Title: Pseudomonas aeruginosa Glycerol-3-phosphate dehydrogenase [NAD(P)+] (gpsA)

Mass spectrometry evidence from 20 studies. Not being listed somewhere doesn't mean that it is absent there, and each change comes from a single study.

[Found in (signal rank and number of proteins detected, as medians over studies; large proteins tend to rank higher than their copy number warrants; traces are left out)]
• cultured cells (Pseudomonas aeruginosa with Pseudomonas phage WCHPA-P1)	rank 270 of 3400 (1 study)
• cultured cells (Pseudomonas aeruginosa with Pseudomonas phage phiKZ)	rank 760 of 3000 (2 studies, 640 to 890)
• cultured cells	rank 760 of 2800 (16 studies, middle half 700 to 880)
• intracellular in epithelial cells (Pseudomonas aeruginosa with Homo sapiens)	rank 1400 of 4200 (1 study)

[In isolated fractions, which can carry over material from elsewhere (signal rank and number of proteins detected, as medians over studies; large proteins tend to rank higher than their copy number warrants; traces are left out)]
• cultured cells, soluble fraction	rank 640 of 2200 (1 study)

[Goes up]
• oxaborole-resistant mutant 7 vs wild type [Pseudomonas aeruginosa cultured in LB medium to early stationary phase]: 1.5-fold (n=4)

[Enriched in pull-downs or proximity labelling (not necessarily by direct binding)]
• heme probe IW39 vs DMSO, cells grown in LB medium [probe-labelled, biotin-enriched proteins from Pseudomonas aeruginosa PAO1 cells]: 2.1-fold (n=4)
• heme probe IW39 vs DMSO, cells grown in minimal medium [probe-labelled, biotin-enriched proteins from Pseudomonas aeruginosa PAO1 cells]: 2.7-fold (n=4)
• heme probe IW02 vs DMSO [probe-labelled, biotin-enriched proteins from Pseudomonas aeruginosa PAO1 cells]: 2.2-fold (n=4)
• heme probe IW28 vs DMSO [probe-labelled, biotin-enriched proteins from Pseudomonas aeruginosa PAO1 cells]: 2.1-fold (n=4)